**PI 18:0_22:1**

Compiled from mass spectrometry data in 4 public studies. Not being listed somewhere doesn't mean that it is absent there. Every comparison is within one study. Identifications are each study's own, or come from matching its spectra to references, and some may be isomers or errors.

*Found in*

- K562 cells (Homo sapiens): 1 study
- blood plasma (Homo sapiens): 1 study
- MIA PaCa-2 cells (Homo sapiens): 1 study
- RCC4 cells (Homo sapiens): 1 study

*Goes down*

- 1000 nM methotrexate (24 h) vs vehicle [human K562 cells]: 3.2-fold (n=10)